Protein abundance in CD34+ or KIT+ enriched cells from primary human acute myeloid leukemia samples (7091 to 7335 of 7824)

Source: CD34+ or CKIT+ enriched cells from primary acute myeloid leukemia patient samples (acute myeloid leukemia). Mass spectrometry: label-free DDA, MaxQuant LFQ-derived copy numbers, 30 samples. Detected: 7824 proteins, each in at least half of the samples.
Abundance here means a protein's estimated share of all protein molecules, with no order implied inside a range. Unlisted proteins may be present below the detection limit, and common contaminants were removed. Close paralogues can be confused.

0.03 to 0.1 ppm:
Gene name	Description
ABHD13	Protein ABHD13
ABLIM1	Actin-binding LIM protein 1
AGAP3	Arf-GAP with GTPase, ANK repeat and PH domain-containing protein 3
AMBRA1	Activating molecule in BECN1-regulated autophagy protein 1
ANKRD16	Ankyrin repeat domain-containing protein 16
ANKRD52	Serine/threonine-protein phosphatase 6 regulatory ankyrin repeat subunit C
ARMC5	Armadillo repeat-containing protein 5
ATXN7L1	Ataxin-7-like protein 1
BAHD1	Bromo adjacent homology domain-containing 1 protein
BEND3	BEN domain-containing protein 3
C6orf89	Bombesin receptor-activated protein C6orf89
CBLB	E3 ubiquitin-protein ligase CBL-B
CCDC186	Coiled-coil domain-containing protein 186
CCDC66	Coiled-coil domain-containing protein 66
CCNQ	Cyclin-Q
CCR1	C-C chemokine receptor type 1
CENPI	Centromere protein I
CEP104	Centrosomal protein of 104 kDa
CEP120	Centrosomal protein of 120 kDa
CHKA	Choline kinase alpha
CLCN6	H(+)/Cl(-) exchange transporter 6
CLMN	Calmin
CORO2A	Coronin-2A
CRTC3	CREB-regulated transcription coactivator 3
DNAAF2	Protein kintoun
EAF2	ELL-associated factor 2
EME1	Structure-specific endonuclease subunit EME1
ERCC6	DNA excision repair protein ERCC-6
EXT2	Exostosin-2
FERMT2	Fermitin family homolog 2
FGD2	FYVE, RhoGEF and PH domain-containing protein 2
FURIN	Furin
GFOD2	Glucose-fructose oxidoreductase domain-containing protein 2
GLCCI1	Glucocorticoid-induced transcript 1 protein
HIPK2	Homeodomain-interacting protein kinase 2
HMGCS2	Hydroxymethylglutaryl-CoA synthase, mitochondrial
ICE2	Little elongation complex subunit 2
INCENP	Inner centromere protein
INPP5A	Inositol polyphosphate-5-phosphatase A
JARID2	Protein Jumonji
KAT2B	Histone acetyltransferase KAT2B
KIF16B	Kinesin-like protein KIF16B
KRCC1	Lysine-rich coiled-coil protein 1
LIX1L	LIX1-like protein
MANEA	Glycoprotein endo-alpha-1,2-mannosidase
MAP1B	Microtubule-associated protein 1B
MAPK10	Mitogen-activated protein kinase 10
MED13	Mediator of RNA polymerase II transcription subunit 13
MEPE	Matrix extracellular phosphoglycoprotein
MIB2	E3 ubiquitin-protein ligase MIB2
MRC2	C-type mannose receptor 2
MSH4	MutS protein homolog 4
MTERF1	Transcription termination factor 1, mitochondrial
MTFR2	Mitochondrial fission regulator 2
MUS81	Structure-specific endonuclease subunit MUS81
NAPB	Beta-soluble NSF attachment protein
NISCH	Nischarin
OGG1	N-glycosylase/DNA lyase
OSBPL7	Oxysterol-binding protein-related protein 7
PALD1	Paladin
PDE3B	cGMP-inhibited 3',5'-cyclic phosphodiesterase 3B
PDSS1	All trans-polyprenyl-diphosphate synthase PDSS1
PEX26	Peroxisome assembly protein 26
PLEKHM1	Pleckstrin homology domain-containing family M member 1
PLXND1	Plexin-D1
POLM	DNA-directed DNA/RNA polymerase mu
POM121	Nuclear envelope pore membrane protein POM 121
PRAG1	Inactive tyrosine-protein kinase PRAG1
PRDM11	PR domain-containing protein 11
PRODH	Proline dehydrogenase 1, mitochondrial
RANBP17	Ran-binding protein 17
RELB	Transcription factor RelB
RELL1	RELT-like protein 1
REST	RE1-silencing transcription factor
RLF	Zinc finger protein Rlf
SCMH1	Polycomb protein SCMH1
SECISBP2L	Selenocysteine insertion sequence-binding protein 2-like
SHANK3	SH3 and multiple ankyrin repeat domains protein 3
SHPRH	E3 ubiquitin-protein ligase SHPRH
SLC25A26	Mitochondrial S-adenosylmethionine carrier protein
SLC44A4	Choline transporter-like protein 4
SPIN4	Spindlin-4
SRGAP3	SLIT-ROBO Rho GTPase-activating protein 3
SUV39H1	Histone-lysine N-methyltransferase SUV39H1
SYNJ2	Synaptojanin-2
TMC6	Transmembrane channel-like protein 6
TMEM131	Transmembrane protein 131
TMEM231	Transmembrane protein 231
TNFAIP8L3	Tumor necrosis factor alpha-induced protein 8-like protein 3
TNFRSF11B	Tumor necrosis factor receptor superfamily member 11B
TPCN2	Two pore channel protein 2
TRERF1	Transcriptional-regulating factor 1
TSPAN32	Tetraspanin-32
UBN2	Ubinuclein-2
UCK1	Uridine-cytidine kinase 1
USP20	Ubiquitin carboxyl-terminal hydrolase 20
USP40	Ubiquitin carboxyl-terminal hydrolase 40
USP6	Ubiquitin carboxyl-terminal hydrolase 6
WDR35	WD repeat-containing protein 35
YIF1A	Protein YIF1A
YY1AP1	YY1-associated protein 1
ZHX1	Zinc fingers and homeoboxes protein 1
ZNF646	Zinc finger protein 646
ZNF696	Zinc finger protein 696

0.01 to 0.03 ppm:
Gene name	Protein name
ACOT4	Peroxisomal succinyl-coenzyme A thioesterase
ADAD1	Adenosine deaminase domain-containing protein 1
ADAM28	Disintegrin and metalloproteinase domain-containing protein 28
ADGRG5	Adhesion G-protein coupled receptor G5
ALKBH8	tRNA (carboxymethyluridine(34)-5-O)-methyltransferase ALKBH8
ALPK1	Alpha-protein kinase 1
ANGPT1	Angiopoietin-1
ANLN	Anillin
ANXA8	Annexin A8
APH1B	Gamma-secretase subunit APH-1B
ARL6	ADP-ribosylation factor-like protein 6
ATG4A	Cysteine protease ATG4A
ATP2B3	Plasma membrane calcium-transporting ATPase 3
ATP8A2	Phospholipid-transporting ATPase IB
ATP8B2	Phospholipid-transporting ATPase ID
BAZ2B	Bromodomain adjacent to zinc finger domain protein 2B
BCLAF3	BCLAF1 and THRAP3 family member 3
C3AR1	C3a anaphylatoxin chemotactic receptor
CASKIN2	Caskin-2
CASTOR2	Cytosolic arginine sensor for mTORC1 subunit 2
CCDC106	Coiled-coil domain-containing protein 106
CCDC69	Coiled-coil domain-containing protein 69
CCDC77	Coiled-coil domain-containing protein 77
CCSER1	Serine-rich coiled-coil domain-containing protein 1
CDKN1A	Cyclin-dependent kinase inhibitor 1
CEP350	Centrosome-associated protein 350
CFLAR	CASP8 and FADD-like apoptosis regulator
CHD9	Chromodomain-helicase-DNA-binding protein 9
CLN6	Ceroid-lipofuscinosis neuronal protein 6
CNNM4	Metal transporter CNNM4
COL4A1	Collagen alpha-1(IV) chain
CPXM1	Probable carboxypeptidase X1
CRACD	Capping protein-inhibiting regulator of actin dynamics
CRAMP1	Protein cramped-like
DAB2IP	Disabled homolog 2-interacting protein
DCAF15	DDB1- and CUL4-associated factor 15
DGKG	Diacylglycerol kinase gamma
DMD	Dystrophin
DSG3	Desmoglein-3
DUSP19	Dual specificity protein phosphatase 19
DUSP6	Dual specificity protein phosphatase 6
EPG5	Ectopic P granules protein 5 homolog
FAM168A	Protein FAM168A
FBXO42	F-box only protein 42
FUT11	GDP-fucose protein O-fucosyltransferase 4
GPBP1	Vasculin
GPT2	Alanine aminotransferase 2
GTPBP2	GTP-binding protein 2
HERC3	Probable E3 ubiquitin-protein ligase HERC3
IFT52	Intraflagellar transport protein 52 homolog
IFT80	Intraflagellar transport protein 80 homolog
ITGB3BP	Centromere protein R
ITPR3	Inositol 1,4,5-trisphosphate-gated calcium channel ITPR3
JUP	Junction plakoglobin
KALRN	Kalirin
KATNBL1	KATNB1-like protein 1
KIF23	Kinesin-like protein KIF23
KIF5A	Kinesin heavy chain isoform 5A
LIAS	Lipoyl synthase, mitochondrial
LILRB1	Leukocyte immunoglobulin-like receptor subfamily B member 1
LRRK1	Leucine-rich repeat serine/threonine-protein kinase 1
LTBR	Tumor necrosis factor receptor superfamily member 3
LZTR1	Leucine-zipper-like transcriptional regulator 1
MAP3K15	Mitogen-activated protein kinase kinase kinase 15
MAP3K6	Mitogen-activated protein kinase kinase kinase 6
MED12L	Mediator of RNA polymerase II transcription subunit 12-like protein
METRNL	Meteorin-like protein
MEX3B	RNA-binding protein MEX3B
MFSD9	Major facilitator superfamily domain-containing protein 9
MIS18A	Protein Mis18-alpha
MMRN1	Multimerin-1
MRTFB	Myocardin-related transcription factor B
MYO6	Unconventional myosin-VI
NEBL	Nebulette
NSD1	Histone-lysine N-methyltransferase, H3 lysine-36 specific
PGR	Progesterone receptor
PIGV	GPI alpha-1,6-mannosyltransferase 2
PJA2	E3 ubiquitin-protein ligase Praja-2
PKD2	Polycystin-2
PKMYT1	Membrane-associated tyrosine- and threonine-specific cdc2-inhibitory kinase
PLK1	Serine/threonine-protein kinase PLK1
POU5F2	POU domain, class 5, transcription factor 2
PPM1L	Protein phosphatase 1L
PRIMPOL	DNA-directed primase/polymerase protein
PRKCH	Protein kinase C eta type
PRKD1	Serine/threonine-protein kinase D1
PRKX	cAMP-dependent protein kinase catalytic subunit PRKX
QSER1	Glutamine and serine-rich protein 1
R3HCC1L	Coiled-coil domain-containing protein R3HCC1L
RALGAPA1	Ral GTPase-activating protein subunit alpha-1
RALGPS1	Ras-specific guanine nucleotide-releasing factor RalGPS1
RBL1	Retinoblastoma-like protein 1
RFFL	E3 ubiquitin-protein ligase rififylin
RIT1	GTP-binding protein Rit1
RNASEH1	Ribonuclease H1
RNF149	E3 ubiquitin-protein ligase RNF149
RNF168	E3 ubiquitin-protein ligase RNF168
RPGRIP1L	Protein fantom
SACS	Sacsin
SESTD1	SEC14 domain and spectrin repeat-containing protein 1
SLC16A7	Monocarboxylate transporter 2
SLC35C2	Solute carrier family 35 member C2
SLC35D2	Nucleotide sugar transporter SLC35D2
SLC38A2	Sodium-coupled neutral amino acid symporter 2
SLC38A5	Sodium-coupled neutral amino acid transporter 5
SLC51A	Organic solute transporter subunit alpha
SMYD4	Protein-lysine N-methyltransferase SMYD4
SNX11	Sorting nexin-11
SNX14	Sorting nexin-14
SPAG17	Sperm-associated antigen 17
SPOP	Speckle-type POZ protein
SSH1	Protein phosphatase Slingshot homolog 1
STXBP4	Syntaxin-binding protein 4
TAB3	TGF-beta-activated kinase 1 and MAP3K7-binding protein 3
TAF11	Transcription initiation factor TFIID subunit 11
TBKBP1	TANK-binding kinase 1-binding protein 1
TCEA2	Transcription elongation factor A protein 2
TCP11L2	T-complex protein 11-like protein 2
TECPR1	Tectonin beta-propeller repeat-containing protein 1
TECPR2	Tectonin beta-propeller repeat-containing protein 2
TENM1	Teneurin-1
TIMP1	Metalloproteinase inhibitor 1
TINF2	TERF1-interacting nuclear factor 2
TOPAZ1	Protein TOPAZ1
TOX	Thymocyte selection-associated high mobility group box protein TOX
TRIM44	Tripartite motif-containing protein 44
TRMT13	tRNA:m(4)X modification enzyme TRM13 homolog
TSR3	18S rRNA aminocarboxypropyltransferase
TTC14	Tetratricopeptide repeat protein 14
UBTD2	Ubiquitin domain-containing protein 2
VPS13B	Intermembrane lipid transfer protein VPS13B
ZBTB17	Zinc finger and BTB domain-containing protein 17
ZCCHC7	Zinc finger CCHC domain-containing protein 7
ZFPM1	Zinc finger protein ZFPM1
ZNF219	Zinc finger protein 219
ZNF227	Zinc finger protein 227
ZNF623	Zinc finger protein 623
ZNF660	Zinc finger protein 660
ZNF770	Zinc finger protein 770
ZNF865	Zinc finger protein 865
ZSCAN31	Zinc finger and SCAN domain-containing protein 31